Title: Protein content of human saliva in severe periodontitis before treatment (rows 1–267 of 535)

Whole saliva was collected from systemically healthy, non-smoking adults with stage III, grade C periodontitis, a severe and rapidly progressing form of gum disease, before any periodontal treatment. The cleared saliva supernatant was digested and analysed by label-free proteomics, searching both human and oral-bacterial protein databases.

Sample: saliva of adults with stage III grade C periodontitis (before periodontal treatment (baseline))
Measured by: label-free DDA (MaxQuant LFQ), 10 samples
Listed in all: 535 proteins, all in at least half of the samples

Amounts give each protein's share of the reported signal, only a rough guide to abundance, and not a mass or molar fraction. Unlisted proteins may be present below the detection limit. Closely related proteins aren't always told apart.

Alpha-amylase 1 (AMY1A): 11%; Albumin (ALB): 8.1%; Hemoglobin subunit beta (HBB): 5.2%; Actin, cytoplasmic 1 (ACTB): 5.2%; Hemoglobin subunit alpha (HBA1): 4.8%; Protein S100-A9 (S100A9): 4.3%; Immunoglobulin heavy constant gamma 1 (IGHG1): 2.2%; Immunoglobulin heavy constant alpha 1 (IGHA1): 2.2%; Alpha-2-macroglobulin (A2M): 1.7%; Apolipoprotein A-I (APOA1): 1.6%; Cystatin-S (CST4): 1.4%; Profilin-1 (PFN1): 1.3%; Immunoglobulin kappa constant (IGKC): 1.3%; Serotransferrin (TF): 1.2%; Zinc-alpha-2-glycoprotein (AZGP1): 1.1%; Plastin-2 (LCP1): 1.1%; Complement C3 (C3): 1.1%; Alpha-enolase (ENO1): 0.97%; Haptoglobin (HP): 0.96%; Gelsolin (GSN): 0.93%; Carbonic anhydrase 6 (CA6): 0.92%; Cystatin-SN (CST1): 0.9%; Cystatin-B (CSTB): 0.85%; Mucin-5B (MUC5B): 0.83%; Immunoglobulin lambda constant 6 (IGLC6): 0.78%; Prolactin-inducible protein (PIP): 0.75%; Protein S100-A8 (S100A8): 0.74%; Heat shock 70 kDa protein 1B (HSPA1B/HSPA1A): 0.73%; Polymeric immunoglobulin receptor (PIGR): 0.67%; Alpha-actinin-4 (ACTN4): 0.66%.
Immunoglobulin heavy constant gamma 2 (IGHG2): 0.64%; Catalase (CAT): 0.64%; Glutathione S-transferase P (GSTP1): 0.63%; Lactotransferrin (LTF): 0.59%; Glucose-6-phosphate isomerase (GPI): 0.58%; L-lactate dehydrogenase A chain (LDHA): 0.56%; Transketolase (TKT): 0.53%; Salivary acidic proline-rich phosphoprotein 1/2 (PRH1): 0.53%; Triosephosphate isomerase (TPI1): 0.53%; Vimentin (VIM): 0.51%; Fructose-bisphosphate aldolase A (ALDOA): 0.51%; Transaldolase (TALDO1): 0.46%; Fibrinogen beta chain (FGB): 0.45%; Alpha-1-acid glycoprotein 1 (ORM1): 0.43%; Pyruvate kinase PKM (PKM): 0.41%; Myeloblastin (PRTN3): 0.39%; Phosphoglycerate kinase 1 (PGK1): 0.39%; Cystatin-A (CSTA): 0.39%; Pancreatic adenocarcinoma up-regulated factor (ZG16B): 0.37%; BPI fold-containing family A member 2 (BPIFA2): 0.37%; Moesin (MSN): 0.36%; Immunoglobulin kappa variable 3-20 (IGKV3-20): 0.36%; Thioredoxin (TXN): 0.36%; Alpha-1-antitrypsin (SERPINA1): 0.36%; Neutrophil gelatinase-associated lipocalin (LCN2): 0.35%; Rho GDP-dissociation inhibitor 2 (ARHGDIB): 0.35%; Protein LEG1 homolog (LEG1): 0.33%; Thymosin beta-4 (TMSB4X): 0.33%, seen in 9 of 10; Hemopexin (HPX): 0.32%; Interleukin-1 receptor antagonist protein (IL1RN): 0.32%.
Fibrinogen gamma chain (FGG): 0.32%; Transthyretin (TTR): 0.32%; Protein S100-P (S100P): 0.31%; 14-3-3 protein zeta/delta (YWHAZ): 0.3%; Adenylyl cyclase-associated protein 1 (CAP1): 0.3%; Leukocyte elastase inhibitor (SERPINB1): 0.29%; Heat shock cognate 71 kDa protein (HSPA8): 0.29%; Matrix metalloproteinase-9 (MMP9): 0.29%; Alpha-actinin-1 (ACTN1): 0.28%; Myosin-9 (MYH9): 0.26%; Filamin-A (FLNA): 0.25%; Peptidyl-prolyl cis-trans isomerase A (PPIA): 0.25%; Immunoglobulin heavy constant mu (IGHM): 0.25%; BPI fold-containing family B member 2 (BPIFB2): 0.24%; Phosphoglycerate mutase 1 (PGAM1): 0.24%; Hemoglobin subunit delta (HBD): 0.23%; Leukotriene A-4 hydrolase (LTA4H): 0.23%; Cystatin-SA (CST2): 0.23%; Myeloperoxidase (MPO): 0.23%; Ceruloplasmin (CP): 0.22%; Lipocalin-1 (LCN1): 0.21%; 6-phosphogluconate dehydrogenase, decarboxylating (PGD): 0.2%; Protein disulfide-isomerase (P4HB): 0.2%; Alpha-2-macroglobulin-like protein 1 (A2ML1): 0.2%; Basic salivary proline-rich protein 2 (PRB2): 0.2%; Complement C4-B (C4B): 0.19%; Carbonic anhydrase 1 (CA1): 0.19%; Macrophage-capping protein (CAPG): 0.18%; Fatty acid-binding protein 5 (FABP5): 0.18%; Vinculin (VCL): 0.17%.
Immunoglobulin heavy variable 3-13 (IGHV3-13/IGHV3-48/IGHV3-23): 0.17%; Endoplasmic reticulum chaperone BiP (HSPA5): 0.17%; Protein S100-A12 (S100A12): 0.17%; Submaxillary gland androgen-regulated protein 3B (SMR3B): 0.16%; Immunoglobulin heavy constant gamma 3 (IGHG3): 0.16%; Coronin-1A (CORO1A): 0.16%; Immunoglobulin kappa variable 2D-28 (IGKV2D-28): 0.16%; Lactoperoxidase (LPO): 0.15%; Glucose-6-phosphate 1-dehydrogenase (G6PD): 0.15%; Cystatin-C (CST3): 0.15%; Beta-2-microglobulin (B2M): 0.14%, seen in 9 of 10; Mucin-7 (MUC7): 0.14%; Ras GTPase-activating-like protein IQGAP1 (IQGAP1): 0.14%; Acyl-CoA-binding protein (DBI): 0.14%; Histone H4 (H4C1): 0.13%, seen in 9 of 10; Apolipoprotein B-100 (APOB): 0.13%; 14-3-3 protein sigma (SFN): 0.12%; Cystatin-D (CST5): 0.12%, seen in 9 of 10; Cofilin-1 (CFL1): 0.12%; 14-3-3 protein beta/alpha (YWHAB): 0.12%; Purine nucleoside phosphorylase (PNP): 0.12%; Brain acid soluble protein 1 (BASP1): 0.11%; Rab GDP dissociation inhibitor beta (GDI2): 0.11%; Cornulin (CRNN): 0.11%; Protein S100-A11 (S100A11): 0.1%; Fibrinogen alpha chain (FGA): 0.1%; Immunoglobulin kappa variable 4-1 (IGKV4-1): 0.098%; Suprabasin (SBSN): 0.098%; Glycogen phosphorylase, liver form (PYGL): 0.096%; SH3 domain-binding glutamic acid-rich-like protein 3 (SH3BGRL3): 0.094%.
Malate dehydrogenase, cytoplasmic (MDH1): 0.094%; Phosphatidylethanolamine-binding protein 1 (PEBP1): 0.093%; Kallikrein-1 (KLK1): 0.093%; Peroxiredoxin-2 (PRDX2): 0.092%; Protein S100-A6 (S100A6): 0.09%, seen in 9 of 10; F-actin-capping protein subunit alpha-1 (CAPZA1): 0.089%; Keratin, type I cytoskeletal 13 (KRT13): 0.088%; Inter-alpha-trypsin inhibitor heavy chain H4 (ITIH4): 0.087%; Spectrin alpha chain, non-erythrocytic 1 (SPTAN1): 0.086%; Glutathione S-transferase omega-1 (GSTO1): 0.085%; Annexin A1 (ANXA1): 0.085%; Lamin-B1 (LMNB1): 0.084%; Nucleobindin-2 (NUCB2): 0.083%; WD repeat-containing protein 1 (WDR1): 0.082%; L-lactate dehydrogenase B chain (LDHB): 0.082%; Alpha-1B-glycoprotein (A1BG): 0.081%; Keratin, type II cytoskeletal 6B (KRT6B): 0.079%; Peroxiredoxin-6 (PRDX6): 0.078%; Rho GDP-dissociation inhibitor 1 (ARHGDIA): 0.078%; Talin-1 (TLN1): 0.078%; Immunoglobulin heavy constant gamma 4 (IGHG4): 0.077%; Complement factor B (CFB): 0.076%; Glyceraldehyde-3-phosphate dehydrogenase (GAPDH): 0.076%; Actin-related protein 2/3 complex subunit 2 (ARPC2): 0.076%; Scavenger receptor cysteine-rich domain-containing protein DMBT1 (DMBT1): 0.076%; Flavin reductase (NADPH) (BLVRB): 0.075%; Neutrophil collagenase (MMP8): 0.073%; Protein S100-A4 (S100A4): 0.072%; Peptidyl-prolyl cis-trans isomerase FKBP1A (FKBP1A): 0.069%; Alpha-1-acid glycoprotein 2 (ORM2): 0.069%.
Transcobalamin-1 (TCN1): 0.069%; Ras-related protein Rab-7a (RAB7A): 0.067%; Keratin, type II cytoskeletal 4 (KRT4): 0.067%; Tropomyosin alpha-3 chain (TPM3): 0.066%; Protein S100-A7 (S100A7): 0.065%, seen in 9 of 10; Arginase-1 (ARG1): 0.064%; Galectin-3-binding protein (LGALS3BP): 0.063%; Superoxide dismutase [Mn], mitochondrial (SOD2): 0.063%; Plasma protease C1 inhibitor (SERPING1): 0.062%; Protein-glutamine gamma-glutamyltransferase E (TGM3): 0.062%; Spectrin beta chain, non-erythrocytic 1 (SPTBN1): 0.059%; ERO1-like protein alpha (ERO1A): 0.058%; Inter-alpha-trypsin inhibitor heavy chain H1 (ITIH1): 0.057%; Desmoglein-3 (DSG3): 0.056%; Immunoglobulin kappa variable 1-17 (IGKV1-17): 0.055%; UTP--glucose-1-phosphate uridylyltransferase (UGP2): 0.054%; Calreticulin (CALR): 0.054%; Synaptic vesicle membrane protein VAT-1 homolog (VAT1): 0.054%; Ubiquitin-like modifier-activating enzyme 1 (UBA1): 0.053%; Nicotinamide phosphoribosyltransferase (NAMPT): 0.053%; Actin-related protein 2 (ACTR2): 0.052%; Heat shock protein HSP 90-alpha (HSP90AA1): 0.051%; Actin-related protein 2/3 complex subunit 5 (ARPC5): 0.051%; Immunoglobulin kappa variable 1-5 (IGKV1-5): 0.051%; Lymphocyte-specific protein 1 (LSP1): 0.051%; Malate dehydrogenase, mitochondrial (MDH2): 0.051%; Actin-related protein 2/3 complex subunit 3 (ARPC3): 0.05%; Chloride intracellular channel protein 1 (CLIC1): 0.049%; Calmodulin-like protein 3 (CALML3): 0.049%; 14-3-3 protein epsilon (YWHAE): 0.048%.
Transgelin-2 (TAGLN2): 0.048%; Actin-related protein 3 (ACTR3): 0.048%; Serpin B5 (SERPINB5): 0.047%; Phosphoglucomutase-1 (PGM1): 0.047%; Myosin light polypeptide 6 (MYL6): 0.047%; Ras-related protein Rab-11B (RAB11B/RAB11A): 0.047%; Desmocollin-2 (DSC2): 0.046%; Proteasome activator complex subunit 1 (PSME1): 0.045%; D-dopachrome decarboxylase (DDT/DDTL): 0.044%; Transmembrane protease serine 11D (TMPRSS11D): 0.044%, seen in 9 of 10; Olfactomedin-4 (OLFM4): 0.044%, seen in 8 of 10; Adapter SH3BGRL (SH3BGRL): 0.043%; Vitamin D-binding protein (GC): 0.043%; Cathepsin G (CTSG): 0.043%, seen in 9 of 10; Peroxiredoxin-5, mitochondrial (PRDX5): 0.042%; Leucine-rich alpha-2-glycoprotein (LRG1): 0.042%; Inter-alpha-trypsin inhibitor heavy chain H2 (ITIH2): 0.042%; Aldehyde dehydrogenase, dimeric NADP-preferring (ALDH3A1): 0.041%; CYFIP-related Rac1 interactor B (CYRIB): 0.04%; Protein disulfide-isomerase A3 (PDIA3): 0.04%; F-actin-capping protein subunit beta (CAPZB): 0.04%; Actin-related protein 2/3 complex subunit 1B (ARPC1B): 0.04%; Fibronectin (FN1): 0.038%; Alpha-2-HS-glycoprotein (AHSG): 0.036%, seen in 8 of 10; Nucleobindin-1 (NUCB1): 0.036%; Annexin A3 (ANXA3): 0.036%; Neuroblast differentiation-associated protein AHNAK (AHNAK): 0.035%; SPARC-like protein 1 (SPARCL1): 0.035%; Superoxide dismutase [Cu-Zn] (SOD1): 0.035%, seen in 7 of 10; Proteasome subunit alpha type-7 (PSMA7/PSMA8): 0.035%.
Clusterin (CLU): 0.035%; Ubiquitin-ribosomal protein eL40 fusion protein (UBA52/RPS27A/UBB/…): 0.034%, seen in 8 of 10; Immunoglobulin kappa variable 1D-33 (IGKV1D-33): 0.034%; Glutathione reductase, mitochondrial (GSR): 0.034%; Desmoglein-1 (DSG1): 0.034%; Angiotensinogen (AGT): 0.034%; Serpin B10 (SERPINB10): 0.033%; Neutral alpha-glucosidase AB (GANAB): 0.033%; Putative elongation factor 1-alpha-like 3 (EEF1A1P5/EEF1A1): 0.033%; Serpin B13 (SERPINB13): 0.033%; Myosin regulatory light chain 12A (MYL12A/MYL12B/MYL9): 0.033%; Heme-binding protein 2 (HEBP2): 0.033%; Keratin, type I cytoskeletal 9 (KRT9): 0.032%; Calmodulin (CALM1): 0.032%; BPI fold-containing family B member 1 (BPIFB1): 0.032%; N-acetyl-D-glucosamine kinase (NAGK): 0.032%; Keratin, type I cytoskeletal 16 (KRT16): 0.031%; Neutrophil cytosol factor 1 (NCF1/NCF1B/NCF1C): 0.031%; Kininogen-1 (KNG1): 0.03%, seen in 8 of 10; Heat shock protein beta-1 (HSPB1): 0.03%, seen in 9 of 10; Hexokinase-3 (HK3): 0.029%; Basic salivary proline-rich protein 4 (PRB4): 0.029%, seen in 8 of 10; Ras-related protein Rab-1B (RAB1B/RAB1C): 0.028%, seen in 9 of 10; Keratin, type I cytoskeletal 10 (KRT10): 0.028%; Translin (TSN): 0.028%, seen in 8 of 10; Carbonic anhydrase 2 (CA2): 0.028%; Plastin-3 (PLS3): 0.027%; Perilipin-3 (PLIN3): 0.027%; Selenomonas sp. oral taxon 138 F0429 [28040 - 29368] ORF (sot138_c_21_1501): 0.027%, seen in 9 of 10; Beta-2-glycoprotein 1 (APOH): 0.026%, seen in 8 of 10.
Streptococcus sanguinis SK36 [752478 - 752741] ORF (ssan_c_1_751): 0.026%, seen in 9 of 10; Heterogeneous nuclear ribonucleoproteins A2/B1 (HNRNPA2B1): 0.026%, seen in 9 of 10; Calmodulin-like protein 5 (CALML5): 0.026%; Parkinson disease protein 7 (PARK7): 0.026%; Cathepsin S (CTSS): 0.025%; Nucleoside diphosphate kinase A (NME1): 0.025%; Cathepsin D (CTSD): 0.025%; Complement factor H (CFH): 0.025%; Antithrombin-III (SERPINC1): 0.025%; Macrophage migration inhibitory factor (MIF): 0.024%, seen in 8 of 10; Serine/threonine-protein phosphatase CPPED1 (CPPED1): 0.024%; Actin-related protein 2/3 complex subunit 4 (ARPC4): 0.024%, seen in 9 of 10; Phospholipase B-like 1 (PLBD1): 0.023%; Vasodilator-stimulated phosphoprotein (VASP): 0.023%, seen in 9 of 10; Twinfilin-2 (TWF2): 0.023%; Peroxiredoxin-1 (PRDX1): 0.023%, seen in 9 of 10; Apoptosis-associated speck-like protein containing a CARD (PYCARD): 0.022%, seen in 9 of 10; Ezrin (EZR): 0.022%; IgGFc-binding protein (FCGBP): 0.021%; Chitotriosidase-1 (CHIT1): 0.021%; Transitional endoplasmic reticulum ATPase (VCP): 0.021%; Afamin (AFM): 0.02%; Vitronectin (VTN): 0.02%; Calnexin (CANX): 0.019%; Involucrin (IVL): 0.019%, seen in 8 of 10; Immunoglobulin kappa variable 3-15 (IGKV3-15): 0.019%, seen in 8 of 10; EF-hand domain-containing protein D2 (EFHD2): 0.019%, seen in 9 of 10.

Salivary amylase and albumin lead the list, followed by hemoglobin chains, actin and S100-A9. Secreted salivary proteins such as cystatins S and SN, carbonic anhydrase 6, mucin-5B, prolactin-inducible protein and immunoglobulin A components appear further down. Hemoglobin chains and neutrophil proteins (S100-A9, plastin-2) also rank high, which fits bleeding, inflamed gums that release blood and leukocytes into the mouth. Values are percentage shares of total measured protein, not absolute amounts.